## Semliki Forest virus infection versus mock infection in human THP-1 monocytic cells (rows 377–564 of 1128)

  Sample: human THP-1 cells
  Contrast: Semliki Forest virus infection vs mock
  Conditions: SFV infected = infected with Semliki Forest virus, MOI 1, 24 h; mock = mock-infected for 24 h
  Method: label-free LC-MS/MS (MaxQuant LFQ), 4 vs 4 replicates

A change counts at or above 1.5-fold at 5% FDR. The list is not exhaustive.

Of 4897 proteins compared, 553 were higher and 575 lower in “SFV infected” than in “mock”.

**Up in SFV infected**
  IDH3A, Isocitrate dehydrogenase [NAD] subunit alpha, mitochondrial [P50213]: 2×, 4/4 agree
  EMC10, ER membrane protein complex subunit 10 [Q5UCC4]: 2×, 3/3 agree
  CASP8, Caspase-8 [Q14790]: 2×, 4/4 agree
  SELENOF, Selenoprotein F [O60613]: 2×, 4/4 agree
  EBP, 3-beta-hydroxysteroid-Delta(8),Delta(7)-isomerase [Q15125]: 2×, 4/4 agree
  PAXBP1, PAX3- and PAX7-binding protein 1 [Q9Y5B6]: 2×, 4/4 agree
  RAB1B, Ras-related protein Rab-1B [Q9H0U4]: 2×, 4/4 agree
  NIPSNAP3A, Protein NipSnap homolog 3A [Q9UFN0]: 2×, 4/4 agree
  MRPS12, Small ribosomal subunit protein uS12m [O15235]: 2×, 4/4 agree
  NUCKS1, Nuclear ubiquitous casein and cyclin-dependent kinase substrate 1 [Q9H1E3]: 2×, 4/4 agree
  SUMO2, Small ubiquitin-related modifier 2 [P61956]: 2×, 4/4 agree
  ACSL5, Long-chain-fatty-acid--CoA ligase 5 [Q9ULC5]: 2×, 4/4 agree
  DCUN1D1, DCN1-like protein 1 [Q96GG9]: 2×, 4/4 agree
  BST2, Bone marrow stromal antigen 2 [Q10589]: 2×, 4/4 agree
  PHF6, PHD finger protein 6 [Q8IWS0]: 2×, 4/4 agree
  PCIF1, mRNA (2'-O-methyladenosine-N(6)-)-methyltransferase [Q9H4Z3]: 2×, 4/4 agree
  WDR26, WD repeat-containing protein 26 [Q9H7D7]: 1.9×, 4/4 agree
  FOXRED1, FAD-dependent oxidoreductase domain-containing protein 1 [Q96CU9]: 1.9×, 4/4 agree
  ACAA2, 3-ketoacyl-CoA thiolase, mitochondrial [P42765]: 1.9×, 4/4 agree
  H3C1/H3-4/H3-5, Histone H3.1 [P68431]: 1.9×, 4/4 agree
  RBM42, RNA-binding protein 42 [Q9BTD8]: 1.9×, 4/4 agree
  CEP85, Centrosomal protein of 85 kDa [Q6P2H3]: 1.9×, 4/4 agree
  NPTN, Neuroplastin [Q9Y639]: 1.9×, 4/4 agree
  COMP, Cartilage oligomeric matrix protein [P49747]: 1.9×, 4/4 agree
  SFXN3, Sideroflexin-3 [Q9BWM7]: 1.9×, 4/4 agree
  FLAD1, FAD synthase [Q8NFF5]: 1.9×, 4/4 agree
  SHMT2, Serine hydroxymethyltransferase, mitochondrial [P34897]: 1.9×, 4/4 agree
  MIPEP, Mitochondrial intermediate peptidase [Q99797]: 1.9×, 4/4 agree
  TMEM245, Transmembrane protein 245 [Q9H330]: 1.9×, 3/3 agree
  VDAC1, Non-selective voltage-gated ion channel VDAC1 [P21796]: 1.9×, 4/4 agree
  GABPB1, GA-binding protein subunit beta-1 [Q06547]: 1.9×, 2/2 agree
  BCL2, Apoptosis regulator Bcl-2 [P10415]: 1.9×, 4/4 agree
  EIF2AK2, Interferon-induced, double-stranded RNA-activated protein kinase [P19525]: 1.9×, 4/4 agree
  H2AZ2/H2AZ1, Histone H2A.V [Q71UI9]: 1.9×, 4/4 agree
  CIR1, Corepressor interacting with RBPJ 1 [Q86X95]: 1.9×, 4/4 agree
  ANKRD44, Serine/threonine-protein phosphatase 6 regulatory ankyrin repeat subunit B [Q8N8A2]: 1.9×, 4/4 agree
  NDUFAB1, Acyl carrier protein, mitochondrial [O14561]: 1.9×, 4/4 agree
  PPP6C, Serine/threonine-protein phosphatase 6 catalytic subunit [O00743]: 1.9×, 4/4 agree
  TMED9, Transmembrane emp24 domain-containing protein 9 [Q9BVK6]: 1.9×, 4/4 agree
  PPP2CA, Serine/threonine-protein phosphatase 2A catalytic subunit alpha isoform [P67775]: 1.9×, 4/4 agree
  DDX60L, Probable ATP-dependent RNA helicase DDX60-like [Q5H9U9]: 1.9×, 4/4 agree
  CARS2, Probable cysteine--tRNA ligase, mitochondrial [Q9HA77]: 1.9×, 4/4 agree
  IMMT, MICOS complex subunit MIC60 [Q16891]: 1.9×, 4/4 agree
  COL1A1, Collagen alpha-1(I) chain [P02452]: 1.9×, 4/4 agree
  VDAC2, Non-selective voltage-gated ion channel VDAC2 [P45880]: 1.9×, 4/4 agree
  SMIM20, Small integral membrane protein 20 [Q8N5G0]: 1.9×, 4/4 agree
  PXMP2, Peroxisomal membrane protein 2 [Q9NR77]: 1.9×, 4/4 agree
  PGRMC2, Membrane-associated progesterone receptor component 2 [O15173]: 1.9×, 4/4 agree
  MBP, Myelin basic protein [P02686]: 1.9×, 4/4 agree
  MRPS15, Small ribosomal subunit protein uS15m [P82914]: 1.9×, 4/4 agree
  EMC8, ER membrane protein complex subunit 8 [O43402]: 1.9×, 4/4 agree
  LEO1, RNA polymerase-associated protein LEO1 [Q8WVC0]: 1.9×, 4/4 agree
  HMGN3, High mobility group nucleosome-binding domain-containing protein 3 [Q15651]: 1.9×, 4/4 agree
  CLEC3B, Tetranectin [P05452]: 1.9×, 4/4 agree
  TCF20, Transcription factor 20 [Q9UGU0]: 1.9×, 4/4 agree
  BAZ2A, Bromodomain adjacent to zinc finger domain protein 2A [Q9UIF9]: 1.9×, 4/4 agree
  PCYOX1, Prenylcysteine oxidase 1 [Q9UHG3]: 1.9×, 4/4 agree
  ZYG11B, Protein zyg-11 homolog B [Q9C0D3]: 1.9×, 4/4 agree
  SEC61B, Protein transport protein Sec61 subunit beta [P60468]: 1.9×, 4/4 agree
  CANX, Calnexin [P27824]: 1.9×, 4/4 agree
  RPS6, Small ribosomal subunit protein eS6 [P62753]: 1.9×, 4/4 agree
  NEPRO, Nucleolus and neural progenitor protein [Q6NW34]: 1.9×, 4/4 agree
  LSM1, U6 snRNA-associated Sm-like protein LSm1 [O15116]: 1.9×, 4/4 agree
  PRKD2, Serine/threonine-protein kinase D2 [Q9BZL6]: 1.9×, 4/4 agree
  COX6A1, Cytochrome c oxidase subunit 6A1, mitochondrial [P12074]: 1.9×, 4/4 agree
  ATP5F1C, ATP synthase F(1) complex subunit gamma, mitochondrial [P36542]: 1.9×, 4/4 agree
  WDR83OS, PAT complex subunit Asterix [Q9Y284]: 1.9×, 4/4 agree
  ETFA, Electron transfer flavoprotein subunit alpha, mitochondrial [P13804]: 1.9×, 4/4 agree
  SEC11A, Signal peptidase complex catalytic subunit SEC11A [P67812]: 1.9×, 4/4 agree
  YWHAG, 14-3-3 protein gamma [P61981]: 1.9×, 4/4 agree
  MAN2B1, Lysosomal alpha-mannosidase [O00754]: 1.9×, 4/4 agree
  DPM1, Dolichol-phosphate mannosyltransferase subunit 1 [O60762]: 1.8×, 4/4 agree
  TOMM20, Mitochondrial import receptor subunit TOM20 homolog [Q15388]: 1.8×, 4/4 agree
  S100A10, Protein S100-A10 [P60903]: 1.8×, 4/4 agree
  DHTKD1, 2-oxoadipate dehydrogenase complex component E1 [Q96HY7]: 1.8×, 4/4 agree
  TMED10, Transmembrane emp24 domain-containing protein 10 [P49755]: 1.8×, 4/4 agree
  PARP14, Protein mono-ADP-ribosyltransferase PARP14 [Q460N5]: 1.8×, 4/4 agree
  ACOX1, Peroxisomal acyl-coenzyme A oxidase 1 [Q15067]: 1.8×, 4/4 agree
  NIPSNAP2, Protein NipSnap homolog 2 [O75323]: 1.8×, 4/4 agree
  NOL9, Polynucleotide 5'-hydroxyl-kinase NOL9 [Q5SY16]: 1.8×, 4/4 agree
  GPD2, Glycerol-3-phosphate dehydrogenase, mitochondrial [P43304]: 1.8×, 4/4 agree
  NSDHL, Sterol-4-alpha-carboxylate 3-dehydrogenase, decarboxylating [Q15738]: 1.8×, 4/4 agree
  PHF8, Histone lysine demethylase PHF8 [Q9UPP1]: 1.8×, 4/4 agree
  ECI1, Enoyl-CoA delta isomerase 1, mitochondrial [P42126]: 1.8×, 4/4 agree
  PPP3CA, Protein phosphatase 3 catalytic subunit alpha [Q08209]: 1.8×, 4/4 agree
  MED6, Mediator of RNA polymerase II transcription subunit 6 [O75586]: 1.8×, 4/4 agree
  EIF4EBP1, Eukaryotic translation initiation factor 4E-binding protein 1 [Q13541]: 1.8×, 4/4 agree
  CLPP, ATP-dependent Clp protease proteolytic subunit, mitochondrial [Q16740]: 1.8×, 4/4 agree
  PYCARD, Apoptosis-associated speck-like protein containing a CARD [Q9ULZ3]: 1.8×, 4/4 agree
  PPP3CB, Serine/threonine-protein phosphatase 2B catalytic subunit beta isoform [P16298]: 1.8×, 4/4 agree
  CALR, Calreticulin [P27797]: 1.8×, 4/4 agree
  RHOA, Transforming protein RhoA [P61586]: 1.8×, 4/4 agree
  MRPS24, Small ribosomal subunit protein uS3m [Q96EL2]: 1.8×, 4/4 agree
  TMED3, Transmembrane emp24 domain-containing protein 3 [Q9Y3Q3]: 1.8×, 4/4 agree

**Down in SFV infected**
  POLR2L, DNA-directed RNA polymerases I, II, and III subunit RPABC5 [P62875]: 2.2×, 4/4 agree
  CAMKK2, Calcium/calmodulin-dependent protein kinase kinase 2 [Q96RR4]: 2.2×, 2/2 agree
  ATF7, Cyclic AMP-dependent transcription factor ATF-7 [P17544]: 2.2×, 2/2 agree
  CDKAL1, Threonylcarbamoyladenosine tRNA methylthiotransferase [Q5VV42]: 2.2×, 4/4 agree
  PPFIA1, Liprin-alpha-1 [Q13136]: 2.2×, 4/4 agree
  C9orf78, Splicing factor C9orf78 [Q9NZ63]: 2.2×, 4/4 agree
  RBM7, RNA-binding protein 7 [Q9Y580]: 2.2×, 4/4 agree
  RBM3, RNA-binding protein 3 [P98179]: 2.2×, 4/4 agree
  CIT, Citron Rho-interacting kinase [O14578]: 2.2×, 4/4 agree
  PUM2, Pumilio homolog 2 [Q8TB72]: 2.2×, 4/4 agree
  NT5C, 5'(3')-deoxyribonucleotidase, cytosolic type [Q8TCD5]: 2.2×, 4/4 agree
  TRUB1, Pseudouridylate synthase TRUB1 [Q8WWH5]: 2.2×, 4/4 agree
  SPART, Spartin [Q8N0X7]: 2.2×, 4/4 agree
  NDE1, Nuclear distribution protein nudE homolog 1 [Q9NXR1]: 2.2×, 2/2 agree
  UBE2S, Ubiquitin-conjugating enzyme E2 S [Q16763]: 2.2×, 4/4 agree
  CWC15, Spliceosome-associated protein CWC15 homolog [Q9P013]: 2.2×, 4/4 agree
  CPOX, Oxygen-dependent coproporphyrinogen-III oxidase, mitochondrial [P36551]: 2.2×, 4/4 agree
  ADO, 2-aminoethanethiol dioxygenase [Q96SZ5]: 2.2×, 4/4 agree
  UBXN7, UBX domain-containing protein 7 [O94888]: 2.2×, 4/4 agree
  LAGE3, EKC/KEOPS complex subunit LAGE3 [Q14657]: 2.2×, 4/4 agree
  VPS45, Vacuolar protein sorting-associated protein 45 [Q9NRW7]: 2.2×, 4/4 agree
  CEBPA, CCAAT/enhancer-binding protein alpha [P49715]: 2.1×, 4/4 agree
  PPHLN1, Periphilin-1 [Q8NEY8]: 2.1×, 4/4 agree
  CDH13, Cadherin-13 [P55290]: 2.1×, 4/4 agree
  CTSZ, Cathepsin Z [Q9UBR2]: 2.1×, 4/4 agree
  OGA, Protein O-GlcNAcase [O60502]: 2.1×, 4/4 agree
  GTSF1, Gametocyte-specific factor 1 [Q8WW33]: 2.1×, 4/4 agree
  IRAG2, Inositol 1,4,5-triphosphate receptor associated 2 [Q12912]: 2.1×, 2/2 agree
  TPRN, Taperin [Q4KMQ1]: 2.1×, 4/4 agree
  ASCC2, Activating signal cointegrator 1 complex subunit 2 [Q9H1I8]: 2.1×, 4/4 agree
  CBR3, Carbonyl reductase [NADPH] 3 [O75828]: 2.1×, 4/4 agree
  NOSIP, Nitric oxide synthase-interacting protein [Q9Y314]: 2.1×, 4/4 agree
  GLUL, Glutamine synthetase [P15104]: 2.1×, 4/4 agree
  ASF1B, Histone chaperone ASF1B [Q9NVP2]: 2.1×, 3/3 agree
  MPG, DNA-3-methyladenine glycosylase [P29372]: 2.1×, 3/3 agree
  EWSR1, RNA-binding protein EWS [Q01844]: 2.1×, 4/4 agree
  AGTPBP1, Cytosolic carboxypeptidase 1 [Q9UPW5]: 2.1×, 2/2 agree
  SKA1, SKA complex subunit 1 [Q96BD8]: 2.1×, 4/4 agree
  FADS1, Acyl-CoA (8-3)-desaturase [O60427]: 2.1×, 2/2 agree
  CIRBP, Cold-inducible RNA-binding protein [Q14011]: 2.1×, 4/4 agree
  ARPP19, cAMP-regulated phosphoprotein 19 [P56211]: 2.1×, 4/4 agree
  SH3GLB2, Endophilin-B2 [Q9NR46]: 2.1×, 4/4 agree
  IAH1, Isoamyl acetate-hydrolyzing esterase 1 homolog [Q2TAA2]: 2.1×, 4/4 agree
  EIF1/EIF1B, Eukaryotic translation initiation factor 1 [P41567]: 2.1×, 4/4 agree
  BORCS6, BLOC-1-related complex subunit 6 [Q96GS4]: 2.1×, 4/4 agree
  RMC1, Regulator of MON1-CCZ1 complex [Q96DM3]: 2.1×, 4/4 agree
  TTC13, Tetratricopeptide repeat protein 13 [Q8NBP0]: 2.1×, 4/4 agree
  NHERF2, Na(+)/H(+) exchange regulatory cofactor NHE-RF2 [Q15599]: 2.1×, 4/4 agree
  HSBP1, Heat shock factor-binding protein 1 [O75506]: 2×, 4/4 agree
  CASP3, Caspase-3 [P42574]: 2×, 4/4 agree
  MORF4L2, Mortality factor 4-like protein 2 [Q15014]: 2×, 3/3 agree
  CDK4, Cyclin-dependent kinase 4 [P11802]: 2×, 4/4 agree
  ZC3H15, Zinc finger CCCH domain-containing protein 15 [Q8WU90]: 2×, 4/4 agree
  TIMMDC1, Complex I assembly factor TIMMDC1, mitochondrial [Q9NPL8]: 2×, 4/4 agree
  MEFV, Pyrin [O15553]: 2×, 4/4 agree
  AAMDC, Mth938 domain-containing protein [Q9H7C9]: 2×, 4/4 agree
  CLPTM1, Putative lipid scramblase CLPTM1 [O96005]: 2×, 4/4 agree
  GFI1, Zinc finger protein Gfi-1 [Q99684]: 2×, 4/4 agree
  MED29, Mediator of RNA polymerase II transcription subunit 29 [Q9NX70]: 2×, 4/4 agree
  MBD3, Methyl-CpG-binding domain protein 3 [O95983]: 2×, 4/4 agree
  TACC1, Transforming acidic coiled-coil-containing protein 1 [O75410]: 2×, 4/4 agree
  BCAP31, B-cell receptor-associated protein 31 [P51572]: 2×, 4/4 agree
  PIN4, Peptidyl-prolyl cis-trans isomerase NIMA-interacting 4 [Q9Y237]: 2×, 4/4 agree
  TPP1, Tripeptidyl-peptidase 1 [O14773]: 2×, 4/4 agree
  PPP1R7, Protein phosphatase 1 regulatory subunit 7 [Q15435]: 2×, 4/4 agree
  SLC38A2, Sodium-coupled neutral amino acid symporter 2 [Q96QD8]: 2×, 4/4 agree
  FKBP15, FK506-binding protein 15 [Q5T1M5]: 2×, 4/4 agree
  BRD2, Bromodomain-containing protein 2 [P25440]: 2×, 4/4 agree
  PRCC, Proline-rich protein PRCC [Q92733]: 2×, 4/4 agree
  ARFIP2, Arfaptin-2 [P53365]: 2×, 4/4 agree
  FADS2, Acyl-CoA 6-desaturase [O95864]: 2×, 4/4 agree
  CTSB, Cathepsin B [P07858]: 2×, 4/4 agree
  RASSF2, Ras association domain-containing protein 2 [P50749]: 2×, 4/4 agree
  ESCO2, N-acetyltransferase ESCO2 [Q56NI9]: 2×, 4/4 agree
  PBXIP1, Pre-B-cell leukemia transcription factor-interacting protein 1 [Q96AQ6]: 2×, 4/4 agree
  OXA1L, Mitochondrial inner membrane protein OXA1L [Q15070]: 2×, 4/4 agree
  UQCR10, Cytochrome b-c1 complex subunit 9 [Q9UDW1]: 2×, 4/4 agree
  FTSJ1, tRNA (cytidine(32)/guanosine(34)-2'-O)-methyltransferase [Q9UET6]: 2×, 4/4 agree
  ZNF512B, Zinc finger protein 512B [Q96KM6]: 2×, 4/4 agree
  RIMOC1, RAB7A-interacting MON1-CCZ1 complex subunit 1 [A6NDU8]: 2×, 3/3 agree
  AHNAK, Neuroblast differentiation-associated protein AHNAK [Q09666]: 2×, 4/4 agree
  SPAG7, Sperm-associated antigen 7 [O75391]: 2×, 4/4 agree
  BUB1, Mitotic checkpoint serine/threonine-protein kinase BUB1 [O43683]: 2×, 3/3 agree
  RNF214, RING finger protein 214 [Q8ND24]: 2×, 4/4 agree
  PNPLA6, Patatin-like phospholipase domain-containing protein 6 [Q8IY17]: 2×, 2/2 agree
  STK3, Serine/threonine-protein kinase 3 [Q13188]: 1.9×, 4/4 agree
  EEF1A2, Elongation factor 1-alpha 2 [Q05639]: 1.9×, 4/4 agree
  CTSA, Lysosomal protective protein [P10619]: 1.9×, 4/4 agree
  ZNF787, Zinc finger protein 787 [Q6DD87]: 1.9×, 4/4 agree
  YBX3, Y-box-binding protein 3 [P16989]: 1.9×, 4/4 agree
  HPF1, Histone PARylation factor 1 [Q9NWY4]: 1.9×, 4/4 agree
  CSNK1D, Casein kinase I isoform delta [P48730]: 1.9×, 4/4 agree
  RANBP3, Ran-binding protein 3 [Q9H6Z4]: 1.9×, 4/4 agree
  ASL, Argininosuccinate lyase [P04424]: 1.9×, 4/4 agree